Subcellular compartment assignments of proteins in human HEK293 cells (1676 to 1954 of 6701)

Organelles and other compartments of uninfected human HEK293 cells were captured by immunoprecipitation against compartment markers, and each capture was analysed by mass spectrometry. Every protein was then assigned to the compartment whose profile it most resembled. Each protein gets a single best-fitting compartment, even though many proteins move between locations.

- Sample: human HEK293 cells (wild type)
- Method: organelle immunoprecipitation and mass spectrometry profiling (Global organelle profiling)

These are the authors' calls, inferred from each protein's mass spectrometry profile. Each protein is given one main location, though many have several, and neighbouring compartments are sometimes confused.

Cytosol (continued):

| Symbol | Protein name | Note |
| --- | --- | --- |
| SESN2 | Sestrin-2 |  |
| SESTD1 | SEC14 domain and spectrin repeat-containing protein 1 |  |
| SET | Protein SET |  |
| SETD7 | Histone-lysine N-methyltransferase SETD7 | UniProt's location: nucleus and chromosome |
| SETDB1 | Histone-lysine N-methyltransferase SETDB1 |  |
| SGTB | Small glutamine-rich tetratricopeptide repeat-containing protein beta |  |
| SH2B1 | SH2B adapter protein 1 |  |
| SH3BGRL | Adapter SH3BGRL |  |
| SH3BGRL2 | SH3 domain-binding glutamic acid-rich-like protein 2 | UniProt's location: nucleus |
| SH3BGRL3 | SH3 domain-binding glutamic acid-rich-like protein 3 |  |
| SH3GL1 | Endophilin-A2 |  |
| SH3GL3 | Endophilin-A3 |  |
| SH3GLB2 | Endophilin-B2 |  |
| SHARPIN | Sharpin |  |
| SHC1 | SHC-transforming protein 1 |  |
| SHMT1 | Serine hydroxymethyltransferase, cytosolic |  |
| SHPK | Sedoheptulokinase |  |
| SHQ1 | Protein SHQ1 homolog |  |
| SHTN1 | Shootin-1 |  |
| SIK2 | Serine/threonine-protein kinase SIK2 |  |
| SIRT1 | NAD-dependent protein deacetylase sirtuin-1 |  |
| SIRT2 | NAD-dependent protein deacetylase sirtuin-2 |  |
| SIVA1 | Apoptosis regulatory protein Siva |  |
| SKP2 | S-phase kinase-associated protein 2 |  |
| SLC4A1AP | Kanadaptin |  |
| SLC7A6OS | Probable RNA polymerase II nuclear localization protein SLC7A6OS |  |
| SLK | STE20-like serine/threonine-protein kinase |  |
| SMAP | Small acidic protein |  |
| SMARCAD1 | SWI/SNF-related matrix-associated actin-dependent regulator of chromatin subfamily A containing DEAD/H box 1 | UniProt's location: nucleus and chromosome |
| SMS | Spermine synthase |  |
| SMUG1 | Single-strand selective monofunctional uracil DNA glycosylase | UniProt's location: nucleus |
| SMYD2 | N-lysine methyltransferase SMYD2 |  |
| SMYD4 | Protein-lysine N-methyltransferase SMYD4 |  |
| SMYD5 | Protein-lysine N-trimethyltransferase SMYD5 |  |
| SNAPC5 | snRNA-activating protein complex subunit 5 | UniProt's location: nucleus |
| SNCG | Gamma-synuclein |  |
| SNRK | SNF-related serine/threonine-protein kinase | UniProt's location: nucleus |
| SNUPN | Snurportin-1 |  |
| SNX21 | Sorting nexin-21 |  |
| SNX24 | Sorting nexin-24 |  |
| SOD1 | Superoxide dismutase [Cu-Zn] |  |
| SORBS3 | SORBS3 protein |  |
| SORD | Sorbitol dehydrogenase | UniProt's location: mitochondrion and cell projection |
| SOS1 | Son of sevenless homolog 1 |  |
| SOS2 | Son of sevenless homolog 2 |  |
| SOWAHC | Ankyrin repeat domain-containing protein SOWAHC |  |
| SPA17 | Sperm surface protein Sp17 | UniProt's location: membrane |
| SPAG7 | Sperm-associated antigen 7 | UniProt's location: nucleus |
| SPAG9 | C-Jun-amino-terminal kinase-interacting protein 4 |  |
| SPATA24 | Spermatogenesis-associated protein 24 |  |
| SPATA33 | Spermatogenesis-associated protein 33 |  |
| SPC24 | Kinetochore protein Spc24 | UniProt's location: nucleus and chromosome |
| SRGAP1 | SLIT-ROBO Rho GTPase-activating protein 1 |  |
| SRGAP3 | SLIT-ROBO Rho GTPase-activating protein 3 |  |
| SRI | Sorcin |  |
| SRM | Spermidine synthase |  |
| SRR | Serine racemase |  |
| SRXN1 | Sulfiredoxin-1 |  |
| SS18 | Protein SSXT | UniProt's location: nucleus |
| SSH3 | Protein phosphatase Slingshot homolog 3 |  |
| SSNA1 | Microtubule nucleation factor SSNA1 |  |
| ST13 | Hsc70-interacting protein |  |
| ST1A5 | Sulfotransferase |  |
| STAMBP | STAM-binding protein |  |
| STARD4 | StAR-related lipid transfer protein 4 |  |
| STARD5 | StAR-related lipid transfer protein 5 |  |
| STAT1 | Signal transducer and activator of transcription 1-alpha/beta |  |
| STAT2 | Signal transducer and activator of transcription 2 |  |
| STAT3 | Signal transducer and activator of transcription 3 |  |
| STAT5B/STAT5A | Signal transducer and activator of transcription 5B |  |
| STAT6 | Signal transducer and activator of transcription 6 |  |
| STIL | SCL-interrupting locus protein |  |
| STIP1 | Stress-induced-phosphoprotein 1 |  |
| STK11 | Serine/threonine-protein kinase STK11 |  |
| STK17B | Serine/threonine-protein kinase 17B | UniProt's location: nucleus and cell membrane |
| STK26 | non-specific serine/threonine protein kinase |  |
| STK32C | Serine/threonine-protein kinase 32C |  |
| STK38 | Serine/threonine-protein kinase 38 |  |
| STK38L | Serine/threonine-protein kinase 38-like |  |
| STK39 | STE20/SPS1-related proline-alanine-rich protein kinase |  |
| STMN1 | Stathmin |  |
| STMN2 | Stathmin-2 |  |
| STN1 | CST complex subunit STN1 | UniProt's location: nucleus and chromosome |
| STON1 | Stonin-1 |  |
| STRADA | STE20-related kinase adapter protein alpha |  |
| STRIP2 | Striatin-interacting protein 2 |  |
| STUB1 | E3 ubiquitin-protein ligase CHIP |  |
| SUGT1 | Protein SGT1 homolog |  |
| SULT1A1 | Sulfotransferase 1A1 |  |
| SUMO3 | Small ubiquitin-related modifier 3 |  |
| SURF2 | Surfeit locus protein 2 |  |
| SWAP70 | Switch-associated protein 70 |  |
| SYK | Tyrosine-protein kinase SYK |  |
| SZRD1 | SUZ RNA-binding domain-containing |  |
| TAB3 | TGF-beta-activated kinase 1 and MAP3K7-binding protein 3 |  |
| TACC3 | Transforming acidic coiled-coil-containing protein 3 |  |
| TAGLN2 | Transgelin-2 |  |
| TALDO1 | Transaldolase |  |
| TANGO6 | Transport and Golgi organization protein 6 homolog | UniProt's location: membrane |
| TANK | TRAF family member-associated NF-kappa-B activator |  |
| TARBP1 | tRNA (guanosine(18)-2'-O)-methyltransferase TARBP1 |  |
| TARS1 | Threonine--tRNA ligase 1, cytoplasmic |  |
| TARS3 | Threonine--tRNA ligase 2, cytoplasmic |  |
| TATDN1 | Deoxyribonuclease TATDN1 | UniProt's location: nucleus |
| TATDN3 | Deoxyribonuclease TATDN3 | UniProt's location: nucleus |
| TBC1D13 | TBC1 domain family member 13 |  |
| TBC1D15 | TBC1 domain family member 15 |  |
| TBC1D16 | TBC1 domain family member 16 |  |
| TBC1D17 | TBC1 domain family member 17 |  |
| TBC1D22A | TBC1 domain family member 22A |  |
| TBC1D25 | TBC1 domain family member 25 |  |
| TBC1D2B | TBC1 domain family member 2B | UniProt's location: early endosome |
| TBC1D8B | TBC1 domain family member 8B |  |
| TBCA | Tubulin-specific chaperone A |  |
| TBCB | Tubulin-folding cofactor B |  |
| TBCC | Tubulin-specific chaperone C |  |
| TBCD | Tubulin-specific chaperone D |  |
| TBCE | Tubulin-specific chaperone E |  |
| TBCEL | Tubulin-specific chaperone cofactor E-like protein |  |
| TBKBP1 | TANK-binding kinase 1-binding protein 1 |  |
| TBPL1 | TATA box-binding protein-like 1 |  |
| TCEA2 | Transcription elongation factor A protein 2 | UniProt's location: nucleus |
| TCEAL1 | Transcription elongation factor A protein-like 1 | UniProt's location: nucleus |
| TCF25 | Ribosome quality control complex subunit TCF25 |  |
| TDP2 | Tyrosyl-DNA phosphodiesterase 2 |  |
| TDRD7 | Tudor domain-containing protein 7 |  |
| TECPR1 | Tectonin beta-propeller repeat-containing protein 1 |  |
| TECPR2 | Tectonin beta-propeller repeat-containing protein 2 |  |
| TELO2 | Telomere length regulation protein TEL2 homolog |  |
| TEPSIN | AP-4 complex accessory subunit Tepsin |  |
| TES | Testin |  |
| TFG/ALK fusion | Tyrosine-protein kinase receptor |  |
| TGDS | dTDP-D-glucose 4,6-dehydratase |  |
| TGM2 | Protein-glutamine gamma-glutamyltransferase 2 |  |
| TGS1 | Trimethylguanosine synthase |  |
| THADA | tRNA (32-2'-O)-methyltransferase regulator THADA |  |
| THOP1 | Thimet oligopeptidase 1 |  |
| THTPA | Thiamine-triphosphatase |  |
| THUMPD1 | THUMP domain-containing protein 1 |  |
| TIFA | TRAF-interacting protein with FHA domain-containing protein A |  |
| TIGAR | Fructose-2,6-bisphosphatase TIGAR |  |
| TIMELESS | Protein timeless homolog | UniProt's location: nucleus and chromosome |
| TIPRL | TIP41-like protein |  |
| TK1 | Thymidine kinase, cytosolic |  |
| TKFC | Triokinase/FMN cyclase |  |
| TKT | Transketolase |  |
| TLE1 | Transducin-like enhancer protein 1 | UniProt's location: nucleus |
| TLE4 | Transducin-like enhancer protein 4 | UniProt's location: nucleus |
| TLE5 | TLE family member 5 | UniProt's location: nucleus |
| TLN1 | Talin-1 |  |
| TMCO4 | Transmembrane and coiled-coil domain-containing protein 4 | UniProt's location: membrane |
| TMCO6 | Transmembrane and coiled-coil domain-containing protein 6 | UniProt's location: membrane |
| TMED8 | Protein TMED8 |  |
| TMEM102 | Transmembrane protein 102 | UniProt's location: cell membrane |
| TMSB10 | Thymosin beta-10 |  |
| TMSB15B/TMSB15A | Thymosin beta-15B |  |
| TNFAIP8 | Tumor necrosis factor alpha-induced protein 8 |  |
| TNIP1 | TNFAIP3-interacting protein 1 |  |
| TNIP2 | TNFAIP3-interacting protein 2 |  |
| TNPO1 | Transportin-1 |  |
| TNPO2 | Transportin-2 |  |
| TNPO3 | Transportin-3 |  |
| TNRC6C | Trinucleotide repeat-containing gene 6C protein |  |
| TNS3 | Tensin-3 | UniProt's location: cell junction and focal adhesion |
| TOM1L1 | TOM1-like protein 1 |  |
| TOM1L2 | TOM1-like protein 2 |  |
| TOMM34 | Mitochondrial import receptor subunit TOM34 |  |
| TOR1AIP2 | Torsin-1A-interacting protein 2, isoform IFRG15 |  |
| TP53I3 | Quinone oxidoreductase PIG3 |  |
| TPGS2 | Tubulin polyglutamylase complex subunit 2 |  |
| TPI1 | Triosephosphate isomerase |  |
| TPM1 | Tropomyosin 1 (Alpha) isoform 4 |  |
| TPM4 | Tropomyosin 4 |  |
| TPMT | Thiopurine S-methyltransferase |  |
| TPRKB | EKC/KEOPS complex subunit TPRKB |  |
| TRADD | Tumor necrosis factor receptor type 1-associated DEATH domain protein |  |
| TRAF2 | TNF receptor-associated factor 2 |  |
| TRAF3IP2 | E3 ubiquitin ligase TRAF3IP2 |  |
| TRAFD1 | TRAF-type zinc finger domain-containing protein 1 |  |
| TRIM37 | E3 ubiquitin-protein ligase TRIM37 |  |
| TRIM44 | Tripartite motif-containing protein 44 |  |
| TRIM47 | E3 ubiquitin-protein ligase TRIM47 |  |
| TRIM5 | Tripartite motif-containing protein 5 |  |
| TRIM65 | E3 ubiquitin-protein ligase TRIM65 |  |
| TRIM68 | E3 ubiquitin-protein ligase TRIM68 |  |
| TRIP13 | Pachytene checkpoint protein 2 homolog |  |
| TRIP6 | Thyroid receptor-interacting protein 6 |  |
| TRMT10A | tRNA methyltransferase 10 homolog A | UniProt's location: nucleus and nucleolus |
| TRMT13 | tRNA:m(4)X modification enzyme TRM13 homolog |  |
| TRMT44 | Probable tRNA (uracil-O(2)-)-methyltransferase |  |
| TRMT61A | tRNA (adenine(58)-N(1))-methyltransferase catalytic subunit TRMT61A | UniProt's location: nucleus |
| TRNAU1AP | tRNA selenocysteine 1-associated protein 1 |  |
| TSC22D1 | TSC22 domain family protein 1 |  |
| TSC22D2 | TSC22 domain family protein 2 |  |
| TSC22D3 | TSC22 domain family protein 3 |  |
| TSC22D4 | TSC22 domain family protein 4 |  |
| TSEN2 | tRNA-splicing endonuclease subunit Sen2 | UniProt's location: nucleus and nucleolus |
| TSEN34 | tRNA-splicing endonuclease subunit Sen34 | UniProt's location: nucleus and nucleolus |
| TSEN54 | tRNA-splicing endonuclease subunit Sen54 | UniProt's location: nucleus and nucleolus |
| TSG101 | Tumor susceptibility gene 101 protein |  |
| TSN | Translin |  |
| TSNAX | Translin-associated protein X |  |
| TSR2 | Pre-rRNA-processing protein TSR2 homolog |  |
| TSSC4 | U5 small nuclear ribonucleoprotein TSSC4 |  |
| TSTD2 | Thiosulfate sulfurtransferase/rhodanese-like domain-containing protein 2 |  |
| TTC12 | Tetratricopeptide repeat protein 12 |  |
| TTC27 | Tetratricopeptide repeat protein 27 |  |
| TTC28 | Tetratricopeptide repeat protein 28 |  |
| TTC38 | Tetratricopeptide repeat protein 38 |  |
| TTC39A | Tetratricopeptide repeat protein 39A |  |
| TTC39C | Tetratricopeptide repeat protein 39C |  |
| TTC4 | Tetratricopeptide repeat protein 4 |  |
| TTC8 | Tetratricopeptide repeat protein 8 |  |
| TTC9C | Tetratricopeptide repeat protein 9C |  |
| TTI1 | TELO2-interacting protein 1 homolog |  |
| TTI2 | TELO2-interacting protein 2 |  |
| TTL | Tubulin--tyrosine ligase |  |
| TTLL12 | Tubulin--tyrosine ligase-like protein 12 |  |
| TTLL4 | Tubulin monoglutamylase TTLL4 |  |
| TTPAL | Alpha-tocopherol transfer protein-like |  |
| TUBA1A | Tubulin alpha-1A chain |  |
| TUBA1B | Tubulin alpha-1B chain |  |
| TUBA1C | Tubulin alpha-1C chain |  |
| TUBA4A | Tubulin alpha-4A chain |  |
| TUBB | Tubulin beta chain |  |
| TUBB2A | Tubulin beta-2A chain |  |
| TUBB2B | Tubulin beta-2B chain |  |
| TUBB3 | Tubulin beta-3 chain |  |
| TUBB4A | Tubulin beta-4A chain |  |
| TUBB6 | Tubulin beta chain |  |
| TUBB8 | Tubulin beta-8 chain |  |
| TUSC1 | Tumor suppressor candidate gene 1 protein |  |
| TUT1 | Speckle targeted PIP5K1A-regulated poly(A) polymerase | UniProt's location: nucleus and nucleolus |
| TXN | Thioredoxin |  |
| TXNDC17 | Thioredoxin domain-containing protein 17 |  |
| TXNDC9 | Thioredoxin domain-containing protein 9 |  |
| TXNRD1 | Thioredoxin reductase 1, cytoplasmic |  |
| TXNRD3 | Thioredoxin reductase 3 |  |
| TYMS | Thymidylate synthase |  |
| TYW3 | tRNA wybutosine-synthesizing protein 3 homolog |  |
| TYW5 | tRNA wybutosine-synthesizing protein 5 |  |
| UAP1 | UDP-N-acetylhexosamine pyrophosphorylase |  |
| UAP1L1 | UDP-N-acetylhexosamine pyrophosphorylase-like protein 1 |  |
| UBA1 | Ubiquitin-like modifier-activating enzyme 1 |  |
| UBA2 | SUMO-activating enzyme subunit 2 |  |
| UBA3 | NEDD8-activating enzyme E1 catalytic subunit |  |
| UBA6 | Ubiquitin-like modifier-activating enzyme 6 |  |
| UBAC1 | Ubiquitin-associated domain-containing protein 1 |  |
| UBAP1 | Ubiquitin-associated protein 1 |  |
| UBE2C | Ubiquitin-conjugating enzyme E2 C |  |
| UBE2D1/UBE2D4 | Ubiquitin-conjugating enzyme E2 D1 |  |
| UBE2D3 | Ubiquitin-conjugating enzyme E2 D3 | UniProt's location: cell membrane and endosome membrane |
| UBE2E1 | Ubiquitin-conjugating enzyme E2 E1 | UniProt's location: nucleus |
| UBE2E2 | Ubiquitin-conjugating enzyme E2 E2 |  |
| UBE2F | NEDD8-conjugating enzyme UBE2F |  |
| UBE2G1 | Ubiquitin-conjugating enzyme E2 G1 |  |
| UBE2H | Ubiquitin-conjugating enzyme E2 H |  |
| UBE2K | Ubiquitin-conjugating enzyme E2 K |  |
| UBE2L3/UBE2L5 | Ubiquitin-conjugating enzyme E2 L3 |  |
| UBE2M | NEDD8-conjugating enzyme Ubc12 |  |
| UBE2N | Ubiquitin-conjugating enzyme E2 N |  |
| UBE2O | (E3-independent) E2 ubiquitin-conjugating enzyme |  |
| UBE2Q1 | Ubiquitin-conjugating enzyme E2 Q1 |  |
| UBE2R2 | Ubiquitin-conjugating enzyme E2 R2 |  |
| UBE2V2 | Ubiquitin-conjugating enzyme E2 variant 2 |  |
| UBE3D | E3 ubiquitin-protein ligase E3D |  |
| UBE4B | Ubiquitin conjugation factor E4 B |  |
| UBL4A | Ubiquitin-like protein 4A |  |
| UBL7 | Ubiquitin-like protein 7 |  |
| UBQLN1 | Ubiquilin-1 |  |
| UBR1 | E3 ubiquitin-protein ligase UBR1 |  |
| UBR2 | E3 ubiquitin-protein ligase UBR2 | UniProt's location: nucleus and chromosome |
| UBR3 | E3 ubiquitin-protein ligase UBR3 | UniProt's location: membrane |
| UBR4 | E3 ubiquitin-protein ligase UBR4 |  |
| UBXN1 | UBX domain-containing protein 1 |  |
| UBXN2B | UBX domain-containing protein 2B |  |
| UBXN6 | UBX domain-containing protein 6 |  |
| UCHL1 | Ubiquitin carboxyl-terminal hydrolase isozyme L1 |  |
| UCHL3 | Ubiquitin carboxyl-terminal hydrolase isozyme L3 |  |